Proteins secreted by human LN229 glioblastoma cells into serum-free medium

LN229 glioblastoma cells were rinsed and switched to serum-free DMEM for 24 hours. The conditioned medium was then collected. Its proteins were precipitated with ethanol, digested with trypsin and identified by label-free LC-MS/MS. Working without serum avoids swamping the cell-derived proteins with bovine serum proteins.

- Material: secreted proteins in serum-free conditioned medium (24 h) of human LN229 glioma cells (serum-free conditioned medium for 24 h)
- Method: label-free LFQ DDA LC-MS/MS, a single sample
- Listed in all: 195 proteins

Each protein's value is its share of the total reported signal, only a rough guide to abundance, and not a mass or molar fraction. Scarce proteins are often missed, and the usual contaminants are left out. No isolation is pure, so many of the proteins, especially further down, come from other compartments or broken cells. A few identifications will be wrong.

- Fibronectin (FN1)  16%
- Alpha-1-antichymotrypsin (SERPINA3)  11%
- Glia-derived nexin (SERPINE2)  7.6%
- Tenascin (TNC)  5.2%
- 72 kDa type IV collagenase (MMP2)  3.7%
- SPARC (SPARC)  3.6%
- Nidogen-1 (NID1)  3.3%
- Galectin-3-binding protein (LGALS3BP)  3.2%
- Laminin subunit alpha-4 (LAMA4)  2.6%
- Collagen alpha-1(VI) chain (COL6A1)  2.5%
- Multifunctional procollagen lysine hydroxylase and glycosyltransferase LH3 (PLOD3)  2.2%
- Metalloproteinase inhibitor 1 (TIMP1)  2.2%
- Hemicentin-1 (HMCN1)  1.9%
- Collagen alpha-1(XII) chain (COL12A1)  1.7%
- Laminin subunit beta-1 (LAMB1)  1.5%
- Procollagen C-endopeptidase enhancer 1 (PCOLCE)  1.4%
- Protein disulfide-isomerase A3 (PDIA3)  1.4%
- Transforming growth factor-beta-induced protein ig-h3 (TGFBI)  1.3%
- Basement membrane-specific heparan sulfate proteoglycan core protein (HSPG2)  1.3%
- Actin, cytoplasmic 2 (ACTG1/ACTB)  1.3%
- Autotaxin (ENPP2)  0.96%
- Laminin subunit gamma-1 (LAMC1)  0.92%
- Versican core protein (VCAN)  0.86%
- Prosaposin (PSAP)  0.82%
- Dystroglycan 1 (DAG1)  0.77%
- Thrombospondin-2 (THBS2)  0.74%
- Thrombospondin-1 (THBS1)  0.68%
- Peptidyl-prolyl cis-trans isomerase B (PPIB)  0.63%
- Complement C1r subcomponent (C1R)  0.62%
- Peroxidasin homolog (PXDN)  0.6%
- Glyceraldehyde-3-phosphate dehydrogenase (GAPDH)  0.57%
- Protein FAM3C (FAM3C)  0.56%
- Peptidyl-glycine alpha-amidating monooxygenase (PAM)  0.55%
- Calsyntenin-1 (CLSTN1)  0.54%
- Sulfhydryl oxidase 1 (QSOX1)  0.51%
- Extracellular matrix protein 1 (ECM1)  0.49%
- CD109 antigen (CD109)  0.47%
- Beta-hexosaminidase subunit beta (HEXB)  0.45%
- Procollagen-lysine,2-oxoglutarate 5-dioxygenase 1 (PLOD1)  0.45%
- Apolipoprotein D (APOD)  0.43%
- Cathepsin D (CTSD)  0.38%
- Nucleobindin-1 (NUCB1)  0.32%
- Pyruvate kinase PKM (PKM)  0.31%
- Beta-hexosaminidase subunit alpha (HEXA)  0.3%
- EMILIN-1 (EMILIN1)  0.29%
- Lactadherin (MFGE8)  0.29%
- Amyloid-beta precursor protein (APP)  0.28%
- Lysosomal protective protein (CTSA)  0.28%
- EGF-like repeat and discoidin I-like domain-containing protein 3 (EDIL3)  0.27%
- Heat shock 70 kDa protein 13 (HSPA13)  0.24%
- Alpha-enolase (ENO1)  0.23%
- Lumican (LUM)  0.23%
- Profilin-1 (PFN1)  0.22%
- Collagen alpha-2(VI) chain (COL6A2)  0.21%
- Extracellular serine/threonine protein kinase FAM20C (FAM20C)  0.2%
- Melanoma-derived growth regulatory protein (MIA)  0.2%
- 14-3-3 protein zeta/delta (YWHAZ)  0.19%
- Insulin-like growth factor-binding protein 7 (IGFBP7)  0.19%
- L-lactate dehydrogenase A chain (LDHA)  0.19%
- Dipeptidyl peptidase 1 (CTSC)  0.18%
- Tissue-type plasminogen activator (PLAT)  0.17%
- Histone H2A type 1-J (H2AC14/H2AC12/H2AJ/…)  0.17%
- Chondroitin sulfate proteoglycan 4 (CSPG4)  0.17%
- Agrin (AGRN)  0.17%
- Tripeptidyl-peptidase 1 (TPP1)  0.16%
- Metalloproteinase inhibitor 2 (TIMP2)  0.16%
- Plasma serine protease inhibitor (SERPINA5)  0.16%
- Vimentin (VIM)  0.15%
- Neutral alpha-glucosidase AB (GANAB)  0.15%
- Tyrosine-protein kinase receptor UFO (AXL)  0.15%
- Gamma-glutamyl hydrolase (GGH)  0.15%
- Endoplasmic reticulum chaperone BiP (HSPA5)  0.15%
- 45 kDa calcium-binding protein (SDF4)  0.14%
- Galectin-1 (LGALS1)  0.14%
- Collagen alpha-1(XVIII) chain (COL18A1)  0.14%
- Peptidyl-prolyl cis-trans isomerase A (PPIA)  0.13%
- Beta-2-microglobulin (B2M)  0.12%
- Cofilin-1 (CFL1)  0.12%
- Moesin (MSN)  0.12%
- Collagen alpha-2(IV) chain (COL4A2)  0.12%
- Multiple inositol polyphosphate phosphatase 1 (MINPP1)  0.11%
- CD44 antigen (CD44)  0.11%
- EGF-containing fibulin-like extracellular matrix protein 1 (EFEMP1)  0.11%
- Putative elongation factor 1-alpha-like 3 (EEF1A1P5/EEF1A1)  0.1%
- Inactive C-alpha-formylglycine-generating enzyme 2 (SUMF2)  0.1%
- Protein disulfide-isomerase (P4HB)  0.1%
- N-acetylgalactosamine-6-sulfatase (GALNS)  0.1%
- Complement factor I (CFI)  0.099%
- Heat shock cognate 71 kDa protein (HSPA8)  0.098%
- Lysyl oxidase homolog 2 (LOXL2)  0.094%
- L-lactate dehydrogenase B chain (LDHB)  0.094%
- FRAS1-related extracellular matrix protein 2 (FREM2)  0.092%
- Polypeptide N-acetylgalactosaminyltransferase 2 (GALNT2)  0.091%
- Collagen alpha-1(XI) chain (COL11A1)  0.091%
- Fibrillin-1 (FBN1)  0.089%
- Attractin (ATRN)  0.088%
- Transketolase (TKT)  0.087%
- Lysyl oxidase homolog 3 (LOXL3)  0.086%
- Vitamin K-dependent protein S (PROS1)  0.082%
- Histone H2B type 1-L (H2BC13/H2BC14/H2BC15/…)  0.081%
- Renin receptor (ATP6AP2)  0.081%
- Cathepsin F (CTSF)  0.08%
- V-type proton ATPase subunit S1 (ATP6AP1)  0.075%
- Collagen alpha-1(XV) chain (COL15A1)  0.073%
- Centromere protein F (CENPF)  0.072%
- Phospholipid transfer protein (PLTP)  0.071%
- Lysosomal acid lipase/cholesteryl ester hydrolase (LIPA)  0.07%
- Sushi repeat-containing protein SRPX (SRPX)  0.067%
- Serine protease HTRA1 (HTRA1)  0.065%
- Carboxypeptidase E (CPE)  0.063%
- Insulin-like growth factor-binding protein 2 (IGFBP2)  0.063%
- Gelsolin (GSN)  0.063%
- Phosphoglycerate kinase 1 (PGK1)  0.062%
- Palmitoyl-protein thioesterase 1 (PPT1)  0.062%
- Histone H4 (H4C1)  0.061%
- A disintegrin and metalloproteinase with thrombospondin motifs 1 (ADAMTS1)  0.059%
- Prolyl 3-hydroxylase 1 (P3H1)  0.059%
- Beta-1,4-galactosyltransferase 1 (B4GALT1)  0.059%
- Glutathione S-transferase P (GSTP1)  0.058%
- Dipeptidyl peptidase 2 (DPP7)  0.057%
- Golgi membrane protein 1 (GOLM1)  0.056%
- Neuropilin-1 (NRP1)  0.056%
- Endoplasmin (HSP90B1)  0.056%
- Zinc-alpha-2-glycoprotein (AZGP1)  0.056%
- UDP-glucose:glycoprotein glucosyltransferase 1 (UGGT1)  0.055%
- NPC intracellular cholesterol transporter 2 (NPC2)  0.053%
- Elongation factor 2 (EEF2)  0.051%
- Insulin-like growth factor-binding protein 6 (IGFBP6)  0.05%
- Dickkopf-related protein 3 (DKK3)  0.049%
- Fibulin-7 (FBLN7)  0.049%
- Receptor-type tyrosine-protein phosphatase zeta (PTPRZ1)  0.048%
- Triosephosphate isomerase (TPI1)  0.048%
- Apolipoprotein E (APOE)  0.046%
- Follistatin-related protein 1 (FSTL1)  0.045%
- Bone morphogenetic protein 1 (BMP1)  0.044%
- UDP-GlcNAc:betaGal beta-1,3-N-acetylglucosaminyltransferase 7 (B3GNT7)  0.042%
- Collagen triple helix repeat-containing protein 1 (CTHRC1)  0.04%
- Syntenin-1 (SDCBP)  0.038%
- Glucose-6-phosphate isomerase (GPI)  0.037%
- Testican-1 (SPOCK1)  0.036%
- Laminin subunit beta-2 (LAMB2)  0.034%
- Alpha-N-acetylglucosaminidase (NAGLU)  0.034%
- Amino acid transporter heavy chain SLC3A2 (SLC3A2)  0.034%
- Alpha-actinin-4 (ACTN4)  0.034%
- NAD(P)H dehydrogenase [quinone] 1 (NQO1)  0.033%
- Follistatin (FST)  0.033%
- Phosphoglycerate mutase 1 (PGAM1)  0.029%
- Fructose-bisphosphate aldolase A (ALDOA)  0.029%
- Prelamin-A/C (LMNA)  0.028%
- Filamin-A (FLNA)  0.028%
- Prolargin (PRELP)  0.028%
- Aldo-keto reductase family 1 member B1 (AKR1B1)  0.028%
- Biglycan (BGN)  0.024%
- Matrilin-2 (MATN2)  0.023%
- Galactosylgalactosylxylosylprotein 3-beta-glucuronosyltransferase 3 (B3GAT3)  0.023%
- Nidogen-2 (NID2)  0.023%
- Heat shock protein HSP 90-beta (HSP90AB1)  0.022%
- DnaJ homolog subfamily B member 11 (DNAJB11)  0.022%
- Tubulin beta chain (TUBB)  0.021%
- Hypoxia up-regulated protein 1 (HYOU1)  0.019%
- Sialidase-1 (NEU1)  0.017%
- Protein disulfide-isomerase A4 (PDIA4)  0.017%
- Tubulointerstitial nephritis antigen-like (TINAGL1)  0.016%
- Procollagen-lysine,2-oxoglutarate 5-dioxygenase 2 (PLOD2)  0.016%
- Legumain (LGMN)  0.016%
- Target of Nesh-SH3 (ABI3BP)  0.016%
- Heterogeneous nuclear ribonucleoproteins A2/B1 (HNRNPA2B1)  0.016%
- Semaphorin-3B (SEMA3B)  0.013%
- Decorin (DCN)  0.013%
- Osteopontin (SPP1)  0.013%
- Heat shock protein HSP 90-alpha (HSP90AA1)  0.012%
- Leucine-rich repeat transmembrane protein FLRT3 (FLRT3)  0.012%
- Out at first protein homolog (OAF)  0.011%
- N-acetylgalactosaminyltransferase 7 (GALNT7)  0.011%
- Ceroid-lipofuscinosis neuronal protein 5 (CLN5)  0.01%
- Lysosomal alpha-glucosidase (GAA)  0.01%
- Lysosomal alpha-mannosidase (MAN2B1)  0.0095%
- Inhibin beta A chain (INHBA)  0.0094%
- Interleukin-1 receptor accessory protein (IL1RAP)  0.0093%
- Myosin-9 (MYH9)  0.009%
- Myeloid-derived growth factor (MYDGF)  0.0087%
- Contactin-associated protein-like 3B (CNTNAP3B)  0.0077%
- Cell adhesion molecule 4 (CADM4)  0.0075%
- Acid ceramidase (ASAH1)  0.007%
- ATP-dependent RNA helicase DDX3X (DDX3X)  0.0069%
- Inter-alpha-trypsin inhibitor heavy chain H6 (ITIH6)  0.0059%
- Arylsulfatase A (ARSA)  0.0053%
- Calumenin (CALU)  0.0048%
- Beta-glucuronidase (GUSB)  0.0046%
- Tubulin beta-3 chain (TUBB3)  0.0037%
- Spondin-2 (SPON2)  0.0032%
- Sterile alpha motif domain-containing protein 9-like (SAMD9L)  0.0026%
- Protein O-linked-mannose beta-1,2-N-acetylglucosaminyltransferase 1 (POMGNT1)  0.0025%
- Beta-mannosidase (MANBA)  0.0025%
- Protocadherin gamma-C3 (PCDHGC3)  0.0017%

Extracellular matrix and basement membrane proteins dominate the top of the list: fibronectin, tenascin, nidogen-1, laminins, collagens VI and XII, and SPARC. Glia-derived nexin (SERPINE2) and the gelatinase MMP2 with its inhibitor TIMP1 also rank highly. Cytoplasmic enzymes such as GAPDH and pyruvate kinase appear further down, probably released by cells that lysed during culture.